**Nucks1 (Nuclear ubiquitous casein and cyclin-dependent kinase substrate 1), Rattus norvegicus [Q9EPJ0]**

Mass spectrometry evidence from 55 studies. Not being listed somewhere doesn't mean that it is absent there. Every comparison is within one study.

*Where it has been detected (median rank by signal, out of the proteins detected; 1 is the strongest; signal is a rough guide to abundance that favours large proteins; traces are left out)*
- ependymal cells; no. 340 of 1100 (1 study)
- INS-1 cells; no. 730 of 5000 (1 study)
- INS-1E cells; no. 900 of 6300 (2 studies, 750 to 1100)
- retina; no. 230 of 350 (1 study)
- nucleus accumbens; no. 1100 of 5900 (2 studies)
- kidney tubules; no. 1100 of 5900 (1 study)
- medial prefrontal cortex; no. 1100 of 4500 (1 study)
- submandibular gland; no. 1100 of 4700 (1 study)
- cultured neuronal cells; no. 1400 of 6300 (1 study)
- visual cortex; no. 790 of 1900 (1 study)
- cortical neurons; no. 1100 of 3300 (2 studies, 460 to 1700)
- glomerulus; no. 1500 of 6200 (1 study)
- bone marrow mesenchymal stromal cells; no. 1700 of 7300 (1 study)
- brain; no. 1500 of 5500 (2 studies, 1100 to 2000)
- INS-1 832/13 cells; no. 1200 of 3200 (1 study)
- kidney; no. 1700 of 6200 (4 studies, 1100 to 3700)
- hippocampus; no. 1700 of 4800 (5 studies, 1100 to 2300)
- PC12 cells; no. 1500 of 3600 (3 studies, 440 to 1800)
- spinal cord; no. 1900 of 4900 (3 studies, 1100 to 2700)
- neurointermediate lobe of pituitary; no. 2500 of 7400 (2 studies, 2300 to 2800)
- R28 cells; no. 2000 of 4200 (1 study)
- cardiomyocytes; no. 2400 of 5500 (1 study)
- heart; no. 2300 of 4400 (7 studies, 1200 to 3400)
- liver; no. 2400 of 4300 (4 studies, 810 to 4000)
- testis; no. 2400 of 4200 (2 studies, 1100 to 3600)
- heart left ventricle; no. 2200 of 3400 (1 study)
- Sertoli cells; no. 2500 of 4400 (1 study)
- lung; no. 3400 of 7600 (2 studies, 1600 to 5300)
- cerebral cortex; no. 2600 of 3900 (1 study)
- right ventricle; no. 3000 of 5300 (1 study)
- cerebellum molecular layer; no. 3100 of 5100 (1 study)
- right atrium; no. 3300 of 5700 (1 study)
- trigeminal ganglion; no. 3100 of 4800 (1 study)
- heart primordium; no. 3700 of 7200 (1 study)
- NR8383 cells; no. 3600 of 6000 (1 study)
- primitive heart tube; no. 4200 of 7100 (1 study)
- left atrium; no. 3800 of 5600 (1 study)
- frontal cortex; no. 4400 of 6700 (1 study)

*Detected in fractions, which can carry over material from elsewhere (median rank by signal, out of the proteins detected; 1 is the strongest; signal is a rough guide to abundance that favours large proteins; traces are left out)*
- PC12 cells, culture medium; no. 250 of 1900 (1 study)
- INS-1E cells, cytoplasm; no. 540 of 6800 (1 study)
- cultured neuronal cells, culture medium; no. 740 of 2900 (1 study)
- INS-1E cells, membranes; no. 2100 of 9300 (1 study)

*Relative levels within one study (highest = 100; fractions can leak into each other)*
- lung 100, kidney 92, testis 28, skeletal muscle 25
- tumor cell spheroids 100, angiotumoroids 81, microvascular fragment spheroids 50
- fractions of INS-1E cells: cytoplasm 100, whole 47, membranes 12, nucleus 3

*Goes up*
- angiotumoroids of primary rat breast tumor cells co-cultured with adipose-derived microvascular fragments in low-attachment culture vs spheroids of rat adipose-derived microvascular fragments grown in low-attachment culture | angiotumoroid (tumor cells plus microvascular fragments) vs microvascular fragment spheroid | 1.6x (n=4)

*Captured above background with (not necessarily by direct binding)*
- anti-FLAG pull-downs from rat INS-1E cells transfected with Flag-TSC22D1 or empty Flag vector vs anti-FLAG pull-downs from rat INS-1E cells transfected with empty Flag vector | Flag-TSC22D1 pull-down vs Flag vector control, both at 2 mM glucose | 5.8x (n=3)

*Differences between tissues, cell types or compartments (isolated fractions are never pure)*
- femoral bone tissue of rats | defect callus with scaffold vs contralateral bone, diabetic rats, 21 days | 3x higher (n=4)
- Rattus norvegicus INS-1E cells | membrane fraction vs total lysate | 4.5x lower (n=3)
- Rattus norvegicus INS-1E cells | nucleus vs total lysate | 15x lower (n=3)
- Rattus norvegicus | skeletal muscle vs liver, both fresh frozen | 2.1x lower (n=4)
- Rattus norvegicus | leg muscle vs kidney | 3.5x lower (n=4)
- Rattus norvegicus | testis vs liver, both fresh frozen | 1.6x lower (n=4)
- Rattus norvegicus | testis vs kidney | 3.1x lower (n=4)

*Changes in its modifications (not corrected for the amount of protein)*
- S19 phosphorylation (Q9EPJ0): rat cardiac cells in an in vitro model of myocardial hypertrophy and fibrosis | myocardial hypertrophy and fibrosis model vs control | 2.6x lower (n=3)